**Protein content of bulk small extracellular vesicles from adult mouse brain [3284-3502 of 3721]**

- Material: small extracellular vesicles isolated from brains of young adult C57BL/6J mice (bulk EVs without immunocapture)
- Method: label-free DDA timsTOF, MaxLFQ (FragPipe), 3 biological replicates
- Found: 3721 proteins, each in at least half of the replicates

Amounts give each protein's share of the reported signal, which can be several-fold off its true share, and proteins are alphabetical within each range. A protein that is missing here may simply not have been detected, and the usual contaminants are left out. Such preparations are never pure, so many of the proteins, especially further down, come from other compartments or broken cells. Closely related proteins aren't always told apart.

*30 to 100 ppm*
gene,description,annotated_in
Abcc9,ATP-binding cassette sub-family C member 9,membrane
Abcg4,ATP-binding cassette subfamily G member 4,cell membrane and cytoplasmic vesicle membrane
Abhd14b,Putative protein-lysine deacylase ABHD14B,cytoplasm and nucleus
Acy1,Aminoacylase-1,cytoplasm
Adam17,Disintegrin and metalloproteinase domain-containing protein 17,cell membrane and secreted
Adh1,Alcohol dehydrogenase 1,cytoplasm
Adra2a,Alpha-2A adrenergic receptor,cell membrane
Agfg1,Arf-GAP domain and FG repeat-containing protein 1,nucleus and cytoplasmic vesicle
Akap8l,A-kinase anchor protein 8-like,nucleus and pml body
Antxr1,Anthrax toxin receptor 1,cell membrane and cell projection
Ap1s2,AP-1 complex subunit sigma-2,Golgi and cytoplasmic vesicle membrane
Ap3b1,AP-3 complex subunit beta-1,cytoplasmic vesicle and clathrin-coated vesicle membrane
Arhgap39,Rho GTPase-activating protein 39,nucleus
Arl5a,ADP-ribosylation factor-like protein 5A,
Arpc1b,Actin-related protein 2/3 complex subunit 1B,cytoplasm and cytoskeleton
Asic1,Acid-sensing ion channel 1,cell membrane and postsynaptic cell membrane
Atg4b,Cysteine protease ATG4B,cytoplasm and cytosol
Atp11a,Phospholipid-transporting ATPase IH,cell membrane and early endosome
Atp11c,Phospholipid-transporting ATPase 11C,cell membrane and endoplasmic reticulum
Atp2a3,Sarcoplasmic/endoplasmic reticulum calcium ATPase 3,endoplasmic reticulum and sarcoplasmic reticulum membrane
Avl9,Late secretory pathway protein AVL9 homolog,recycling endosome and membrane
B3galt1,"Beta-1,3-galactosyltransferase 1",Golgi
B3glct,"Beta-1,3-glucosyltransferase",endoplasmic reticulum
Bfar,Bifunctional apoptosis regulator,endoplasmic reticulum
Birc6,Dual E2 ubiquitin-conjugating enzyme/E3 ubiquitin-protein ligase BIRC6,Golgi and endosome
Btf3l4,Transcription factor BTF3 homolog 4,
Cacng7,Voltage-dependent calcium channel gamma-7 subunit,cell membrane
Caly,Neuron-specific vesicular protein calcyon,cytoplasmic vesicle membrane and cell membrane
Cand2,Cullin-associated NEDD8-dissociated protein 2,nucleus
Cd1d1,Antigen-presenting glycoprotein CD1d1,cell membrane and endosome membrane
Cdh11,Cadherin-11,cell membrane
Cdkl5,Cyclin-dependent kinase-like 5,nucleus and cytoplasm
Cers4,Ceramide synthase 4,endoplasmic reticulum
Cmbl,Carboxymethylenebutenolidase homolog,cytoplasm and cytosol
Cnep1r1,Nuclear envelope phosphatase-regulatory subunit 1,nucleus and cytoplasm
Cnnm3,Metal transporter CNNM3,cell membrane
Coasy,Bifunctional coenzyme A synthase,cytoplasm and mitochondrion
Comtd1,Catechol O-methyltransferase domain-containing protein 1,membrane
Cops7b,COP9 signalosome complex subunit 7b,cytoplasm and nucleus
Coro2b,Coronin-2B,cytoplasm and cytoskeleton
Cox6a1,"Cytochrome c oxidase subunit 6A1, mitochondrial",mitochondrion
Cplx1,Complexin-1,cytoplasm and cytosol
Cpm,Carboxypeptidase M,cell membrane
Cptp,Ceramide-1-phosphate transfer protein,cytoplasm and cytosol
Csnk1g2,Casein kinase I isoform gamma-2,cytoplasm and cell cortex
Ctsf,Cathepsin F,lysosome
Cttnbp2,Cortactin-binding protein 2,cytoplasm and cell cortex
Dcun1d1,DCN1-like protein 1,nucleus and cytoplasm
Denr,Density-regulated protein,cytoplasm
Dhrs4,Dehydrogenase/reductase SDR family member 4,peroxisome
Dlgap2,Disks large-associated protein 2,cell membrane and postsynaptic density
Dock1,Dedicator of cytokinesis protein 1,cytoplasm and membrane
Dock2,Dedicator of cytokinesis protein 2,endomembrane system and cytoplasm
Dock7,Dedicator of cytokinesis protein 7,cell projection and axon
Dym,Dymeclin,cytoplasm and Golgi
Ednra,Endothelin-1 receptor,cell membrane
Efnb2,Ephrin-B2,cell membrane and cell junction
Eif3c,Eukaryotic translation initiation factor 3 subunit C,cytoplasm
Eif3i,Eukaryotic translation initiation factor 3 subunit I,cytoplasm
Eif4g3,Eukaryotic translation initiation factor 4 gamma 3,
Eno3,Beta-enolase,cytoplasm
Ephb1,Ephrin type-B receptor 1,cell membrane and early endosome membrane
Etfb,Electron transfer flavoprotein subunit beta,mitochondrion
Eva1b,Protein eva-1 homolog B,membrane
Farsa,Phenylalanine--tRNA ligase alpha subunit,cytoplasm
Fbxo7,F-box only protein 7,cytoplasm and nucleus
Fjx1,Four-jointed box protein 1,secreted
Fkbp3,Peptidyl-prolyl cis-trans isomerase FKBP3,nucleus
Fkbp8,Peptidyl-prolyl cis-trans isomerase FKBP8,mitochondrion
Flad1,FAD synthase,cytoplasm
Fn3krp,Ketosamine-3-kinase,
Fnbp1,Formin-binding protein 1,cytoplasm and cytoskeleton
Fnbp1l,Formin-binding protein 1-like,cytoplasm and cytoskeleton
Frmd5,FERM domain-containing protein 5,cell junction and adherens junction
Galns,N-acetylgalactosamine-6-sulfatase,lysosome
Gatd1,Glutamine amidotransferase-like class 1 domain-containing protein 1,secreted and early endosome
Gid4,Glucose-induced degradation protein 4 homolog,
Gid8,Glucose-induced degradation protein 8 homolog,cytoplasm and nucleus
Gjb6,Gap junction beta-6 protein,cell membrane and cell junction
Gm2a,Ganglioside GM2 activator,lysosome
Gmppa,Mannose-1-phosphate guanylyltransferase regulatory subunit alpha,cytoplasm
Gyg1,Glycogenin-1,cytoplasm and nucleus
Gys1,"Glycogen [starch] synthase, muscle",
H2-Aa,"H-2 class II histocompatibility antigen, A-U alpha chain",membrane
Hadh,"Hydroxyacyl-coenzyme A dehydrogenase, mitochondrial",mitochondrion and nucleus
Hck,Tyrosine-protein kinase HCK,cytoplasmic vesicle and secretory vesicle
Hpx,Hemopexin,secreted
Hs2st1,Heparan sulfate 2-O-sulfotransferase 1,Golgi
Igsf1,Immunoglobulin superfamily member 1,membrane and secreted
Ilf3,Interleukin enhancer-binding factor 3,nucleus and nucleolus
Katnal1,Katanin p60 ATPase-containing subunit A-like 1,cytoplasm and cytoskeleton
Kif3b,Kinesin-like protein KIF3B,cytoplasm and cytoskeleton
Kndc1,Kinase non-catalytic C-lobe domain-containing protein 1,cell projection and dendrite
Lbr,Delta(14)-sterol reductase LBR,nucleus and cytoplasm
Lhpp,Phospholysine phosphohistidine inorganic pyrophosphate phosphatase,cytoplasm and nucleus
Lmbr1,Limb region 1 protein,membrane
Lmtk3,Serine/threonine-protein kinase LMTK3,membrane and cell projection
Lrrc7,Leucine-rich repeat-containing protein 7,cytoplasm and postsynaptic density
Lrrc8c,Volume-regulated anion channel subunit LRRC8C,cell membrane and endoplasmic reticulum
Man1a2,"Mannosyl-oligosaccharide 1,2-alpha-mannosidase IB",Golgi
Man2a2,Alpha-mannosidase 2x,Golgi
Mark2,Serine/threonine-protein kinase MARK2,cell membrane and lateral cell membrane
Mat2b,Methionine adenosyltransferase 2 subunit beta,
Megf9,Multiple epidermal growth factor-like domains protein 9,membrane
Mgat5,"Alpha-1,6-mannosylglycoprotein 6-beta-N-acetylglucosaminyltransferase A",Golgi and perikaryon
Mlst8,Target of rapamycin complex subunit LST8,lysosome and cytoplasm
Mrpl1,Large ribosomal subunit protein uL1m,mitochondrion
Mrps16,Small ribosomal subunit protein bS16m,mitochondrion
Mrps26,Small ribosomal subunit protein mS26,mitochondrion
Mt3,Metallothionein-3,
Mtnd4,NADH-ubiquinone oxidoreductase chain 4,mitochondrion
Mtss2,Protein MTSS 2,cytoplasm and cell projection
Mtx1,Metaxin-1,mitochondrion
Mvk,Mevalonate kinase,cytoplasm and peroxisome
Mybbp1a,Myb-binding protein 1A,nucleus and nucleolus
Naa25,"N-alpha-acetyltransferase 25, NatB auxiliary subunit",cytoplasm
Ncbp1,Nuclear cap-binding protein subunit 1,nucleus and cytoplasm
Nckipsd,NCK-interacting protein with SH3 domain,nucleus
Ncl,Nucleolin,nucleus and nucleolus
Ndfip2,NEDD4 family-interacting protein 2,endosome membrane and Golgi
Ndufs5,NADH dehydrogenase [ubiquinone] iron-sulfur protein 5,mitochondrion
Nebl,LIM zinc-binding domain-containing Nebulette,cytoplasm
Nln,"Neurolysin, mitochondrial",mitochondrion and cytoplasm
Nmt1,Glycylpeptide N-tetradecanoyltransferase 1,cytoplasm and cytosol
Nog,Noggin,secreted
Nol3,Nucleolar protein 3,cytoplasm and mitochondrion
Nploc4,Nuclear protein localization protein 4 homolog,cytoplasm and cytosol
Nsun2,RNA cytosine C(5)-methyltransferase NSUN2,nucleus and nucleolus
Nt5dc3,5'-nucleotidase domain-containing protein 3,
Nub1,NEDD8 ultimate buster 1,nucleus
Nxph1,Neurexophilin-1,secreted
Oat,"Ornithine aminotransferase, mitochondrial",mitochondrion
P01631,Ig kappa chain V-II region 26-10,
P4htm,Transmembrane prolyl 4-hydroxylase,endoplasmic reticulum
Pbxip1,Pre-B-cell leukemia transcription factor-interacting protein 1,cytoplasm and cytoskeleton
Pcp4,Calmodulin regulator protein PCP4,
Pde6d,"Retinal rod rhodopsin-sensitive cGMP 3',5'-cyclic phosphodiesterase subunit delta",cytoplasm and cytosol
Pdgfra,Platelet-derived growth factor receptor alpha,cell membrane and cell projection
Pdxdc1,Pyridoxal-dependent decarboxylase domain-containing protein 1,
Pfdn6,Prefoldin subunit 6,
Pgam2,Phosphoglycerate mutase 2,
Phka1,"Phosphorylase b kinase regulatory subunit alpha, skeletal muscle isoform",cell membrane
Plxna3,Plexin-A3,cell membrane
Pnpo,Pyridoxine-5'-phosphate oxidase,
Polr2b,DNA-directed RNA polymerase II subunit RPB2,nucleus
Ppm1l,Protein phosphatase 1L,membrane
Ppp6r1,Serine/threonine-protein phosphatase 6 regulatory subunit 1,cytoplasm
Prkci,Protein kinase C iota type,cytoplasm and membrane
Prpf19,Pre-mRNA-processing factor 19,nucleus and nucleoplasm
Prrc1,Protein PRRC1,Golgi and cytoplasm
Psmb8,Proteasome subunit beta type-8,cytoplasm and nucleus
Ptbp1,Polypyrimidine tract-binding protein 1,nucleus
Ptges2,Prostaglandin E synthase 2,Golgi and nucleus
Ptprk,Receptor-type tyrosine-protein phosphatase kappa,membrane
Ptrh2,"Peptidyl-tRNA hydrolase 2, mitochondrial",mitochondrion
Qki,KH domain-containing RNA-binding protein QKI,cytoplasm and nucleus
Rab33a,Ras-related protein Rab-33A,cell membrane
Rabggta,Geranylgeranyl transferase type-2 subunit alpha,
Rabl6,Rab-like protein 6,nucleus and cytoplasm
Rasgrp1,RAS guanyl-releasing protein 1,cytoplasm and cytosol
Ripor1,Rho family-interacting cell polarization regulator 1,cytoplasm and Golgi
Rit2,GTP-binding protein Rit2,nucleus and cell membrane
Rlbp1,Retinaldehyde-binding protein 1,cytoplasm
Rnft2,RING finger and transmembrane domain-containing protein 2,membrane
Rps27l,Small ribosomal subunit protein eS27-like,
Rspry1,RING finger and SPRY domain-containing protein 1,secreted
Sae1,SUMO-activating enzyme subunit 1,nucleus
Sdhd,"Succinate dehydrogenase [ubiquinone] cytochrome b small subunit, mitochondrial",mitochondrion
Sec61g,Protein transport protein Sec61 subunit gamma,endoplasmic reticulum
Selplg,P-selectin glycoprotein ligand 1,cell membrane
Serpina1d,Alpha-1-antitrypsin 1-4,secreted
Serpina3n,Serine protease inhibitor A3N,secreted
Sil1,Nucleotide exchange factor SIL1,endoplasmic reticulum
Skt,Sickle tail protein,cytoplasm and cytoskeleton
Slc22a4,Solute carrier family 22 member 4,apical cell membrane and mitochondrion
Slc25a14,Brain mitochondrial carrier protein 1,mitochondrion
Slc5a3,Sodium/myo-inositol cotransporter,apical cell membrane and basolateral cell membrane
Slc8a3,Sodium/calcium exchanger 3,cell membrane and perikaryon
Slitrk3,SLIT and NTRK-like protein 3,membrane
Smc3,Structural maintenance of chromosomes protein 3,nucleus and chromosome
Smpd2,Sphingomyelin phosphodiesterase 2,cell membrane
Sntb2,Beta-2-syntrophin,membrane and cytoplasmic vesicle
Sorcs3,VPS10 domain-containing receptor SorCS3,cell membrane and synaptic cell membrane
Sphk2,Sphingosine kinase 2,lysosome and cytoplasm
Srp68,Signal recognition particle subunit SRP68,cytoplasm and nucleus
Srr,Serine racemase,
Ssb,Lupus La protein homolog,nucleus
Sts,Steryl-sulfatase,microsome membrane and endoplasmic reticulum
Sympk,Symplekin,cytoplasm and cytoskeleton
Tardbp,TAR DNA-binding protein 43,nucleus and cytoplasm
Tcp11l1,T-complex protein 11-like protein 1,
Them4,Acyl-coenzyme A thioesterase THEM4,cell membrane and cell projection
Tjp2,Tight junction protein 2,cell junction and adherens junction
Tkfc,Triokinase/FMN cyclase,
Tm2d3,TM2 domain-containing protein 3,membrane
Tm7sf2,Delta(14)-sterol reductase TM7SF2,endoplasmic reticulum and microsome membrane
Tmem161b,Transmembrane protein 161B,cell membrane
Tmem65,Transmembrane protein 65,cell membrane and mitochondrion
Tmem8b,Transmembrane protein 8B,cell membrane and cytoplasm
Tnfaip8,Tumor necrosis factor alpha-induced protein 8,cytoplasm
Tor2a,Torsin-2A,endoplasmic reticulum
Tpm1,Tropomyosin alpha-1 chain,cytoplasm and cytoskeleton
Tpmt,Thiopurine S-methyltransferase,cytoplasm
Trappc12,Trafficking protein particle complex subunit 12,endoplasmic reticulum and nucleus
Trappc14,Trafficking protein particle complex subunit 14,cytoplasm and cytoskeleton
Trpv4,Transient receptor potential cation channel subfamily V member 4,cell membrane and apical cell membrane
Tuba1c,Tubulin alpha-1C chain,cytoplasm and cytoskeleton
Txndc16,Thioredoxin domain-containing protein 16,secreted and endoplasmic reticulum
Uap1l1,UDP-N-acetylhexosamine pyrophosphorylase-like protein 1,
Ube2d1,Ubiquitin-conjugating enzyme E2 D1,cytoplasm
Ubr1,E3 ubiquitin-protein ligase UBR1,cytoplasm and cytosol
Urod,Uroporphyrinogen decarboxylase,cytoplasm and cytosol
Usp32,Ubiquitin carboxyl-terminal hydrolase 32,Golgi
Usp47,Ubiquitin carboxyl-terminal hydrolase 47,cytoplasm
Vps36,Vacuolar protein-sorting-associated protein 36,cytoplasm and endosome
Wdr5,WD repeat-containing protein 5,nucleus
Wdr54,WD repeat-containing protein 54,vesicle and cytoplasm
Zdhhc20,Palmitoyltransferase ZDHHC20,Golgi and cell membrane
Zer1,Protein zer-1 homolog,